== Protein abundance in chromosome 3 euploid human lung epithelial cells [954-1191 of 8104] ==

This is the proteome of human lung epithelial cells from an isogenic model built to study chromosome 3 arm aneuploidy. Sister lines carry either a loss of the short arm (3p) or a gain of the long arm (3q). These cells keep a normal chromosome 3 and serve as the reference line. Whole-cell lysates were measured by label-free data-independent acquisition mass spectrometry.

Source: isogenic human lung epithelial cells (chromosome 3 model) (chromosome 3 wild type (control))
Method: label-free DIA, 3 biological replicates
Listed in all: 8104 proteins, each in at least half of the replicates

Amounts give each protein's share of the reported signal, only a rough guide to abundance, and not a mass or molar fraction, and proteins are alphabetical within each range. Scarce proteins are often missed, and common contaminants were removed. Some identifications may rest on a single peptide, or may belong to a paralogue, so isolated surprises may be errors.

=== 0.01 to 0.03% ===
symbol	protein_name
ABCD3	ATP-binding cassette sub-family D member 3
ACAA1	3-ketoacyl-CoA thiolase, peroxisomal
ACADM	Medium-chain specific acyl-CoA dehydrogenase, mitochondrial
ACAT1	Acetyl-CoA acetyltransferase, mitochondrial
ACTL6A	Actin-like protein 6A
ADAR	Double-stranded RNA-specific adenosine deaminase
AIMP2	Aminoacyl tRNA synthase complex-interacting multifunctional protein 2
AK3	GTP:AMP phosphotransferase AK3, mitochondrial
AK4	Adenylate kinase 4, mitochondrial
ALDH9A1	4-trimethylaminobutyraldehyde dehydrogenase
AP1M1	AP-1 complex subunit mu-1
AP2A1	AP-2 complex subunit alpha-1
AP2S1	AP-2 complex subunit sigma
ARHGAP1	Rho GTPase-activating protein 1
ARHGEF1	Rho guanine nucleotide exchange factor 1
ARPC1A	Actin-related protein 2/3 complex subunit 1A
ARPC3	Actin-related protein 2/3 complex subunit 3
ARPC5L	Actin-related protein 2/3 complex subunit 5-like protein
ATOX1	Copper transport protein ATOX1
ATP1B1	Sodium/potassium-transporting ATPase subunit beta-1
ATP5PB	ATP synthase peripheral stalk subunit b, mitochondrial
ATP6V1A	V-type proton ATPase catalytic subunit A
BAX	Apoptosis regulator BAX
BCAM	Basal cell adhesion molecule
BCL9L	B-cell CLL/lymphoma 9-like protein
BLVRA	Biliverdin reductase A
BZW1	eIF5-mimic protein 2
CALD1	Caldesmon
CAPN2	Calpain-2 catalytic subunit
CAPRIN1	Caprin-1
CARS1	Cysteine--tRNA ligase, cytoplasmic
CDC5L	Cell division cycle 5-like protein
CDV3	Protein CDV3 homolog
CEP250	Centrosome-associated protein CEP250
CHCHD3	MICOS complex subunit MIC19
CHD4	Chromodomain-helicase-DNA-binding protein 4
CHERP	Calcium homeostasis endoplasmic reticulum protein
CHMP1B	Charged multivesicular body protein 1b
CHMP5	Charged multivesicular body protein 5
CIAPIN1	Anamorsin
CKAP4	Cytoskeleton-associated protein 4
CLTA	Clathrin light chain A
COASY	Bifunctional coenzyme A synthase
COLGALT1	Procollagen galactosyltransferase 1
COPE	Coatomer subunit epsilon
COPG2	Coatomer subunit gamma-2
CORO1C	Coronin-1C
CPNE3	Copine-3
CRABP2	Cellular retinoic acid-binding protein 2
CSTF2	Cleavage stimulation factor subunit 2
CTNNBL1	Beta-catenin-like protein 1
CTPS1	CTP synthase 1
CTSC	Dipeptidyl peptidase 1
CYP11B2	Cytochrome P450 11B2, mitochondrial
DAD1	Dolichyl-diphosphooligosaccharide--protein glycosyltransferase subunit DAD1
DBNL	Drebrin-like protein
DCTN2	Dynactin subunit 2
DCTPP1	dCTP pyrophosphatase 1
DHCR7	7-dehydrocholesterol reductase
DHRS4	Dehydrogenase/reductase SDR family member 4
DNAJA2	DnaJ homolog subfamily A member 2
DNAJA3	DnaJ homolog subfamily A member 3, mitochondrial
DNAJB11	DnaJ homolog subfamily B member 11
DNAJC9	DnaJ homolog subfamily C member 9
DNM1L	Dynamin-1-like protein
DNM2	Dynamin-2
DTYMK	Thymidylate kinase
DUT	Deoxyuridine 5'-triphosphate nucleotidohydrolase, mitochondrial
DYNLRB1	Dynein light chain roadblock-type 1
EFHD2	EF-hand domain-containing protein D2
EIF1AX	Eukaryotic translation initiation factor 1A, X-chromosomal
EIF3I	Eukaryotic translation initiation factor 3 subunit I
EIF3J	Eukaryotic translation initiation factor 3 subunit J
EIF3M	Eukaryotic translation initiation factor 3 subunit M
ELOC	Elongin-C
EMG1	Ribosomal RNA small subunit methyltransferase NEP1
ETFA	Electron transfer flavoprotein subunit alpha, mitochondrial
EXOSC10	Exosome complex component 10
FAM98B	Protein FAM98B
FHL2	Four and a half LIM domains protein 2
FKBP2	Peptidyl-prolyl cis-trans isomerase FKBP2
FUBP3	Far upstream element-binding protein 3
GALE	UDP-glucose 4-epimerase
GFM1	Elongation factor G, mitochondrial
GIPC1	PDZ domain-containing protein GIPC1
GLOD4	Glyoxalase domain-containing protein 4
GNB2	Guanine nucleotide-binding protein G(I)/G(S)/G(T) subunit beta-2
GPD2	Glycerol-3-phosphate dehydrogenase, mitochondrial
GRPEL1	GrpE protein homolog 1, mitochondrial
GSR	Glutathione reductase, mitochondrial
HEATR1	HEAT repeat-containing protein 1
HMGN2	Non-histone chromosomal protein HMG-17
HNRNPH2	Heterogeneous nuclear ribonucleoprotein H2
HNRNPUL1	Heterogeneous nuclear ribonucleoprotein U-like protein 1
HP1BP3	Heterochromatin protein 1-binding protein 3
HSD17B12	Very-long-chain 3-oxoacyl-CoA reductase
IGBP1	Immunoglobulin-binding protein 1
IMUP	Immortalization up-regulated protein
IPO4	Importin-4
ITGB1	Integrin beta-1
JUP	Junction plakoglobin
KCTD9	BTB/POZ domain-containing protein KCTD9
KNDC1	Kinase non-catalytic C-lobe domain-containing protein 1
L3MBTL2	Lethal(3)malignant brain tumor-like protein 2
LAD1	Ladinin-1
LARP1	La-related protein 1
LBR	Delta(14)-sterol reductase LBR
LEMD2	LEM domain-containing protein 2
LMAN2	Vesicular integral-membrane protein VIP36
LSM12	Protein LSM12
LSM3	U6 snRNA-associated Sm-like protein LSm3
LSM4	U6 snRNA-associated Sm-like protein LSm4
LUC7L3	Luc7-like protein 3
MAL2	Protein MAL2
MANF	Mesencephalic astrocyte-derived neurotrophic factor
MAP7	Ensconsin
ME2	NAD-dependent malic enzyme, mitochondrial
MOGS	Mannosyl-oligosaccharide glucosidase
MPDU1	Mannose-P-dolichol utilization defect 1 protein
MRPL12	Large ribosomal subunit protein bL12m
MRPS34	Small ribosomal subunit protein mS34
MTCH2	Mitochondrial carrier homolog 2
MTHFD1L	Monofunctional C1-tetrahydrofolate synthase, mitochondrial
MVD	Diphosphomevalonate decarboxylase
MYDGF	Myeloid-derived growth factor
MYO1B	Unconventional myosin-Ib
NAPRT	Nicotinate phosphoribosyltransferase
NCBP1	Nuclear cap-binding protein subunit 1
NDUFAF2	NADH dehydrogenase [ubiquinone] 1 alpha subcomplex assembly factor 2
NDUFS2	NADH dehydrogenase [ubiquinone] iron-sulfur protein 2, mitochondrial
NDUFS5	NADH dehydrogenase [ubiquinone] iron-sulfur protein 5
NDUFS7	NADH dehydrogenase [ubiquinone] iron-sulfur protein 7, mitochondrial
NDUFS8	NADH dehydrogenase [ubiquinone] iron-sulfur protein 8, mitochondrial
NIPSNAP2	Protein NipSnap homolog 2
NOLC1	Nucleolar and coiled-body phosphoprotein 1
NSA2	Ribosome biogenesis protein NSA2 homolog
NUP85	Nuclear pore complex protein Nup85
OXSR1	Serine/threonine-protein kinase OSR1
PARP1	Poly [ADP-ribose] polymerase 1
PC	Pyruvate carboxylase, mitochondrial
PCBP3	Poly(rC)-binding protein 3
PDCD11	Protein RRP5 homolog
PDCD6	Programmed cell death protein 6
PDHB	Pyruvate dehydrogenase E1 component subunit beta, mitochondrial
PDXK	Pyridoxal kinase
PDZD8	PDZ domain-containing protein 8
PES1	Pescadillo homolog
PFAS	Phosphoribosylformylglycinamidine synthase
PFDN6	Prefoldin subunit 6
PHF5A	PHD finger-like domain-containing protein 5A
PIAS4	E3 SUMO-protein ligase PIAS4
PKP3	Plakophilin-3
PLEKHG3	Pleckstrin homology domain-containing family G member 3
PNPT1	Polyribonucleotide nucleotidyltransferase 1, mitochondrial
PPM1G	Protein phosphatase 1G
PPP2R1B	Serine/threonine-protein phosphatase 2A 65 kDa regulatory subunit A beta isoform
PRPS2	Ribose-phosphate pyrophosphokinase 2
PSMA3	Proteasome subunit alpha type-3
PSMB1	Proteasome subunit beta type-1
PSMB5	Proteasome subunit beta type-5
PSMB7	Proteasome subunit beta type-7
PSMD13	26S proteasome non-ATPase regulatory subunit 13
PSMD2	26S proteasome non-ATPase regulatory subunit 2
PSMD5	26S proteasome non-ATPase regulatory subunit 5
PSME2	Proteasome activator complex subunit 2
RALB	Ras-related protein Ral-B
RANGAP1	Ran GTPase-activating protein 1
RBM12	RNA-binding protein 12
RER1	Protein RER1
RFC4	Replication factor C subunit 4
RNF114	E3 ubiquitin-protein ligase RNF114
RNMT	mRNA cap guanine-N(7) methyltransferase
RNPS1	RNA-binding protein with serine-rich domain 1
RPA1	Replication protein A 70 kDa DNA-binding subunit
RPF2	Ribosome production factor 2 homolog
RPS29	Small ribosomal subunit protein uS14
RRM1	Ribonucleoside-diphosphate reductase large subunit
RRM2	Ribonucleoside-diphosphate reductase subunit M2
RRP1	Ribosomal RNA processing protein 1 homolog A
RSU1	Ras suppressor protein 1
SAFB	Scaffold attachment factor B1
SAP18	Histone deacetylase complex subunit SAP18
SEC23A	Protein transport protein Sec23A
SEC61B	Protein transport protein Sec61 subunit beta
SEPTIN7	Septin-7
SEPTIN8	Septin-8
SF3A1	Splicing factor 3A subunit 1
SH3GL1	Endophilin-A2
SHMT1	Serine hydroxymethyltransferase, cytosolic
SLC25A24	Mitochondrial adenyl nucleotide antiporter SLC25A24
SLC25A6	ADP/ATP translocase 3
SLC2A1	Solute carrier family 2, facilitated glucose transporter member 1
SLIRP	SRA stem-loop-interacting RNA-binding protein, mitochondrial
SNRPA	U1 small nuclear ribonucleoprotein A
SNRPF	Small nuclear ribonucleoprotein F
SNX3	Sorting nexin-3
SORD	Sorbitol dehydrogenase
SRP68	Signal recognition particle subunit SRP68
SRRT	Serrate RNA effector molecule homolog
STAT1	Signal transducer and activator of transcription 1-alpha/beta
STRAP	Serine-threonine kinase receptor-associated protein
STT3B	Dolichyl-diphosphooligosaccharide--protein glycosyltransferase subunit STT3B
SUCLA2	Succinate--CoA ligase [ADP-forming] subunit beta, mitochondrial
TARDBP	TAR DNA-binding protein 43
TAX1BP3	Tax1-binding protein 3
TCEA1	Transcription elongation factor A protein 1
TCERG1	Transcription elongation regulator 1
TCOF1	Treacle protein
TECR	Very-long-chain enoyl-CoA reductase
TFAM	Transcription factor A, mitochondrial
TFG	Protein TFG
THRAP3	Thyroid hormone receptor-associated protein 3
TIGAR	Fructose-2,6-bisphosphatase TIGAR
TMOD3	Tropomodulin-3
TMSB4X	Thymosin beta-4
TMX1	Thioredoxin-related transmembrane protein 1
TNKS1BP1	182 kDa tankyrase-1-binding protein
TOMM70	Mitochondrial import receptor subunit TOM70
TOP2B	DNA topoisomerase 2-beta
TOR1AIP1	Torsin-1A-interacting protein 1
TPR	Nucleoprotein TPR
TRIM16	Tripartite motif-containing protein 16
TRIM21	E3 ubiquitin-protein ligase TRIM21
TRIP11	Thyroid receptor-interacting protein 11
TUBGCP3	Gamma-tubulin complex component 3
TXNDC12	Thioredoxin domain-containing protein 12
U2AF1L5	
UBE2I	SUMO-conjugating enzyme UBC9
UBE2V2	Ubiquitin-conjugating enzyme E2 variant 2
UBLCP1	Ubiquitin-like domain-containing CTD phosphatase 1
UBQLN1	Ubiquilin-1
UBXN1	UBX domain-containing protein 1
UFD1	Ubiquitin recognition factor in ER-associated degradation protein 1
UMPS	Uridine 5'-monophosphate synthase
UPF1	Regulator of nonsense transcripts 1
VTA1	Vacuolar protein sorting-associated protein VTA1 homolog
YAP1	Transcriptional coactivator YAP1
ZRANB2	Zinc finger Ran-binding domain-containing protein 2